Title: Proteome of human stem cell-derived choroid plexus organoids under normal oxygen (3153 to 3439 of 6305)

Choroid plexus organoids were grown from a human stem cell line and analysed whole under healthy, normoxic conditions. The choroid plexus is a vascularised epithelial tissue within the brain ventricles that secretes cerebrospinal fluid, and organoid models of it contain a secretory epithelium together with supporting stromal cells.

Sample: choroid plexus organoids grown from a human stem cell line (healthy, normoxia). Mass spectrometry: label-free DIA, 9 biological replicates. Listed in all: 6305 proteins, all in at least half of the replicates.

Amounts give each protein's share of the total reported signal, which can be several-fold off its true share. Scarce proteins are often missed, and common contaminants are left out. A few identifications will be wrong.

RNF181 [Q9P0P0]: 18 ppm; DNASE2 [O00115]: 18 ppm; ECE1 [P42892]: 18 ppm; OGT [O15294]: 18 ppm; FKBP11 [Q9NYL4]: 18 ppm, seen in 8 of 9; INTS13 [Q9NVM9]: 18 ppm; CDK5 [Q00535]: 18 ppm; PTPN1 [P18031]: 18 ppm; AVIL/VIL1 [O75366]: 18 ppm, seen in 7 of 9; HDDC3 [Q8N4P3]: 18 ppm, seen in 8 of 9; MRPS28 [Q9Y2Q9]: 18 ppm; JAM3 [Q9BX67]: 18 ppm; TRMT61A [Q96FX7]: 18 ppm; TECPR2 [O15040]: 17 ppm; INPP5A [Q14642]: 17 ppm; CA13 [Q8N1Q1]: 17 ppm; ABRACL [Q9P1F3]: 17 ppm; LMO7 [Q8WWI1]: 17 ppm; ZC3H13 [Q5T200]: 17 ppm; ADI1 [Q9BV57]: 17 ppm; ARHGEF7 [Q14155]: 17 ppm; PPHLN1 [Q8NEY8]: 17 ppm; ITGA2 [P17301]: 17 ppm; ANGPTL2 [Q9UKU9]: 17 ppm; PHYHD1 [Q5SRE7]: 17 ppm, seen in 8 of 9.
COL16A1 [Q07092]: 17 ppm; NME6 [O75414]: 17 ppm; WASHC1/WASH6P [A8K0Z3]: 17 ppm; KPNA6 [O60684]: 17 ppm; RBM17 [Q96I25]: 17 ppm; SCARF2 [Q96GP6]: 17 ppm; WDR33 [Q9C0J8]: 17 ppm; EIF2B4 [Q9UI10]: 17 ppm; TOM1L1 [O75674]: 17 ppm; S100A13 [Q99584]: 17 ppm; KRR1 [Q13601]: 17 ppm; GIT1 [Q9Y2X7]: 17 ppm; HEXIM1 [O94992]: 17 ppm; PPP1R18 [Q6NYC8]: 17 ppm; SRR [Q9GZT4]: 17 ppm; LARP1B/LARP1 [Q659C4]: 17 ppm; THOC2 [Q8NI27]: 17 ppm; FBLIM1 [Q8WUP2]: 17 ppm; SLC25A12 [O75746]: 17 ppm; GATB [O75879]: 17 ppm; CTNNBL1 [Q8WYA6]: 17 ppm; CRYGC [P07315]: 17 ppm; BUD23 [O43709]: 17 ppm; SERPINB5 [P36952]: 17 ppm, seen in 8 of 9; CHD4 [Q14839]: 17 ppm.
CYBRD1 [Q53TN4]: 17 ppm, seen in 8 of 9; Uncharacterized protein FLJ45252 (Q6ZSR9): 17 ppm; POLR1A [O95602]: 17 ppm; UTP25 [Q68CQ4]: 17 ppm; DDR1 [Q08345]: 17 ppm, seen in 8 of 9; RTF1 [Q92541]: 17 ppm; AMT [P48728]: 17 ppm; PCDH1 [Q08174]: 17 ppm; MTUS2 [Q5JR59]: 17 ppm; MRPS9 [P82933]: 17 ppm; ATP6AP1 [Q15904]: 17 ppm; URI1 [O94763]: 17 ppm; PIGK [Q92643]: 17 ppm; NHSL2 [Q5HYW2]: 17 ppm; MAP7 [Q14244]: 17 ppm; CCNY [Q8ND76]: 17 ppm; SFSWAP [Q12872]: 17 ppm; MTA2 [O94776]: 17 ppm; EPS8 [Q12929]: 17 ppm; TBL1X/TBL1XR1 [O60907]: 17 ppm; BID [P55957]: 17 ppm; FAM107B [Q9H098]: 17 ppm; USP9X [Q93008]: 17 ppm; SCAF11 [Q99590]: 17 ppm; LIG3 [P49916]: 17 ppm.
PBX1 [P40424]: 17 ppm; DTNBP1 [Q96EV8]: 17 ppm; LYPD3 [O95274]: 17 ppm, seen in 7 of 9; P2RX4 [Q99571]: 17 ppm; TJP3 [O95049]: 17 ppm; HIP1 [O00291]: 17 ppm, seen in 8 of 9; HMBS [P08397]: 17 ppm; TMEM205 [Q6UW68]: 17 ppm; DDRGK1 [Q96HY6]: 17 ppm; RCOR3 [Q9P2K3]: 17 ppm; NUP153 [P49790]: 17 ppm; SERPINB8 [P50452]: 17 ppm; NUP54 [Q7Z3B4]: 17 ppm; CWC15 [Q9P013]: 17 ppm; HSD17B2 [P37059]: 17 ppm; NCLN [Q969V3]: 17 ppm; UNK [Q9C0B0]: 17 ppm; FREM2 [Q5SZK8]: 17 ppm; VPS16 [Q9H269]: 17 ppm; GBA3 [Q9H227]: 17 ppm, seen in 8 of 9; NFKB1 [P19838]: 17 ppm; TRIM3 [O75382]: 17 ppm; DPM1 [O60762]: 16 ppm; PLSCR3 [Q9NRY6]: 16 ppm; CNTN6 [Q9UQ52]: 16 ppm, seen in 8 of 9.
ERCC4 [Q92889]: 16 ppm, seen in 8 of 9; COL21A1 [Q96P44]: 16 ppm; FCGRT [P55899]: 16 ppm; YTHDF3/YTHDF1/YTHDF2 [Q7Z739]: 16 ppm; COMMD3 [Q9UBI1]: 16 ppm; GXYLT1 [Q4G148]: 16 ppm; NRCAM [Q92823]: 16 ppm; REEP6 [Q96HR9]: 16 ppm; MYLK [Q15746]: 16 ppm, seen in 8 of 9; CEP44 [Q9C0F1]: 16 ppm; GP2 [P55259]: 16 ppm, seen in 8 of 9; CHCHD3 [Q9NX63]: 16 ppm; CCNK [O75909]: 16 ppm; BLOC1S2 [Q6QNY1]: 16 ppm, seen in 8 of 9; ATP6V1C1 [P21283]: 16 ppm; RBFOX2 [O43251]: 16 ppm; OPA1 [O60313]: 16 ppm; NDUFA9 [Q16795]: 16 ppm; SF3B5 [Q9BWJ5]: 16 ppm; COPS7B [Q9H9Q2]: 16 ppm; TYW5 [A2RUC4]: 16 ppm; ARHGEF10L [Q9HCE6]: 16 ppm; CPA2 [P48052]: 16 ppm; EXOC7 [Q9UPT5]: 16 ppm; NCOA1 [Q15788]: 16 ppm.
KANK4 [Q5T7N3]: 16 ppm; TYMP [P19971]: 16 ppm; PMVK [Q15126]: 16 ppm; ZMYND8 [Q9ULU4]: 16 ppm; VPS37C [A5D8V6]: 16 ppm; AP3D1 [O14617]: 16 ppm; PARN [O95453]: 16 ppm; XPO7 [Q9UIA9]: 16 ppm; SIK2 [Q9H0K1]: 16 ppm, seen in 8 of 9; ZFPL1 [O95159]: 16 ppm; ISY1 [Q9ULR0]: 16 ppm; MRPS34 [P82930]: 16 ppm; TIMM13 [Q9Y5L4]: 16 ppm; TRIP6 [Q15654]: 16 ppm; GLTP [Q9NZD2]: 16 ppm, seen in 8 of 9; SDF2L1 [Q9HCN8]: 16 ppm; ARIH2 [O95376]: 16 ppm; BABAM1 [Q9NWV8]: 16 ppm; ENPP7 [Q6UWV6]: 16 ppm; LGMN [Q99538]: 16 ppm; SCEL [O95171]: 16 ppm; PPP1R8 [Q12972]: 16 ppm; UBR7 [Q8N806]: 16 ppm; PLEKHH1 [Q9ULM0]: 16 ppm, seen in 8 of 9; NSUN5 [Q96P11]: 16 ppm, seen in 8 of 9.
MGAM/MGAM2 [O43451]: 16 ppm, seen in 7 of 9; UBA5 [Q9GZZ9]: 16 ppm; EPHB2 [P29323]: 16 ppm; MICALL1 [Q8N3F8]: 16 ppm; SLC25A20 [O43772]: 16 ppm, seen in 8 of 9; SKIC2 [Q15477]: 16 ppm; ELP1 [O95163]: 16 ppm; NDUFA2 [O43678]: 16 ppm; OTUD6B [Q8N6M0]: 16 ppm; CLDN6 [P56747]: 16 ppm; IPO4 [Q8TEX9]: 16 ppm, seen in 8 of 9; GRN [P28799]: 16 ppm; KGD4 [P82909]: 16 ppm; HAAO [P46952]: 16 ppm; DIS3 [Q9Y2L1]: 16 ppm; STAB1 [Q9NY15]: 16 ppm; RAP2B [P61225]: 16 ppm; YTHDC1 [Q96MU7]: 16 ppm; KANK2 [Q63ZY3]: 16 ppm; SLC31A1 [O15431]: 16 ppm; EPHB3 [P54753]: 16 ppm; AP3M1 [Q9Y2T2]: 16 ppm; PPP6R3 [Q5H9R7]: 16 ppm; FGGY [Q96C11]: 16 ppm; PDCD10 [Q9BUL8]: 16 ppm.
USP47 [Q96K76]: 16 ppm; NUP58 [Q9BVL2]: 16 ppm; PLEKHA5 [Q9HAU0]: 16 ppm; CHSY3 [Q70JA7]: 16 ppm, seen in 8 of 9; RAB4A [P20338]: 16 ppm; HSD17B12 [Q53GQ0]: 16 ppm; C12orf57 [Q99622]: 16 ppm; RAB3GAP2 [Q9H2M9]: 16 ppm; CCDC50 [Q8IVM0]: 16 ppm; FAM162A [Q96A26]: 16 ppm; MTCL2 [O94964]: 16 ppm, seen in 8 of 9; PRKACB [P22694]: 16 ppm; PTGES2 [Q9H7Z7]: 16 ppm; NDUFA8 [P51970]: 16 ppm; SIPA1 [Q96FS4]: 16 ppm; TSC22D4 [Q9Y3Q8]: 16 ppm; RRP1 [P56182]: 16 ppm; UBE2H [P62256]: 16 ppm; NPEPL1 [Q8NDH3]: 15 ppm, seen in 8 of 9; WDR43 [Q15061]: 15 ppm; AHNAK2 [Q8IVF2]: 15 ppm, seen in 8 of 9; NRBF2 [Q96F24]: 15 ppm; ATG16L1 [Q676U5]: 15 ppm; ABLIM1 [O14639]: 15 ppm; SMURF1 [Q9HCE7]: 15 ppm.
GSPT2 [Q8IYD1]: 15 ppm; HSF1 [Q00613]: 15 ppm; CASP8 [Q14790]: 15 ppm; ERBB2 [P04626]: 15 ppm; EIF4EBP1 [Q13541]: 15 ppm; SKIC3 [Q6PGP7]: 15 ppm; NUDT19 [A8MXV4]: 15 ppm; TPK1 [Q9H3S4]: 15 ppm; WDR6 [Q9NNW5]: 15 ppm; WDR91 [A4D1P6]: 15 ppm; HGH1 [Q9BTY7]: 15 ppm; SSR3 [Q9UNL2]: 15 ppm, seen in 8 of 9; RDH11 [Q8TC12]: 15 ppm; L2HGDH [Q9H9P8]: 15 ppm; OARD1 [Q9Y530]: 15 ppm; BLOC1S3 [Q6QNY0]: 15 ppm; NSDHL [Q15738]: 15 ppm; WDR54 [Q9H977]: 15 ppm; NRF1 [Q16656]: 15 ppm; DYNLT1 [P63172]: 15 ppm; CERCAM [Q5T4B2]: 15 ppm, seen in 8 of 9; S100B [P04271]: 15 ppm; UBA7 [P41226]: 15 ppm; RABL3 [Q5HYI8]: 15 ppm; SLC25A22 [Q9H936]: 15 ppm.
WDR45B [Q5MNZ6]: 15 ppm; TRMT1 [Q9NXH9]: 15 ppm; GOLPH3 [Q9H4A6]: 15 ppm; SUDS3 [Q9H7L9]: 15 ppm; VAMP2/VAMP3 [P63027]: 15 ppm; OLFML2B [Q68BL8]: 15 ppm, seen in 5 of 9; CFH [P08603]: 15 ppm; PLCD3 [Q8N3E9]: 15 ppm; PLIN2 [Q99541]: 15 ppm; NUMB [P49757]: 15 ppm; LYN [P07948]: 15 ppm, seen in 8 of 9; GPCPD1 [Q9NPB8]: 15 ppm; ABHD11 [Q8NFV4]: 15 ppm; TRIM65 [Q6PJ69]: 15 ppm; NUP133 [Q8WUM0]: 15 ppm; PDE6D [O43924]: 15 ppm; SFRP2 [Q96HF1]: 15 ppm; GGACT [Q9BVM4]: 15 ppm; GPRC5C [Q9NQ84]: 15 ppm; SEC24B [O95487]: 15 ppm; EPB41L3 [Q9Y2J2]: 15 ppm; MYO5A [Q9Y4I1]: 15 ppm, seen in 7 of 9; BMS1 [Q14692]: 15 ppm; GTF3C4 [Q9UKN8]: 15 ppm; NRP2 [O60462]: 15 ppm.
LSR [Q86X29]: 15 ppm; STAT6 [P42226]: 15 ppm; EIF2D [P41214]: 15 ppm; FABP6 [P51161]: 15 ppm, seen in 7 of 9; TOR1AIP2 [Q8NFQ8]: 15 ppm; TIMM44 [O43615]: 15 ppm; ALDH3A2 [P51648]: 15 ppm; COL11A2 [P13942]: 15 ppm; TRAFD1 [O14545]: 15 ppm; CLN5 [O75503]: 15 ppm; GTF3C2 [Q8WUA4]: 15 ppm; TMEM106B [Q9NUM4]: 15 ppm; TOP3B [O95985]: 15 ppm; RPA3 [P35244]: 15 ppm; CSNK1D/CSNK1E [P48730]: 15 ppm; TRIM56 [Q9BRZ2]: 15 ppm; NUDT2 [P50583]: 15 ppm; STX4 [Q12846]: 15 ppm; ARFGAP2 [Q8N6H7]: 15 ppm; PECR [Q9BY49]: 15 ppm; ATP5MK [Q96IX5]: 15 ppm; LCT [P09848]: 15 ppm, seen in 7 of 9; VAC14 [Q08AM6]: 15 ppm; RARRES1 [P49788]: 15 ppm, seen in 7 of 9; CRYBG1 [Q9Y4K1]: 15 ppm, seen in 8 of 9.
LYRM4 [Q9HD34]: 15 ppm; HSPB8 [Q9UJY1]: 15 ppm, seen in 8 of 9; LRG1 [P02750]: 15 ppm, seen in 8 of 9; BECN1 [Q14457]: 15 ppm; RDH14 [Q9HBH5]: 15 ppm; RPP25 [Q9BUL9]: 15 ppm; MRPS2 [Q9Y399]: 15 ppm; GIPC2 [Q8TF65]: 15 ppm, seen in 8 of 9; TFAP2A [P05549]: 15 ppm, seen in 8 of 9; CC2D1A [Q6P1N0]: 15 ppm; CLINT1 [Q14677]: 15 ppm; SUGP1 [Q8IWZ8]: 15 ppm.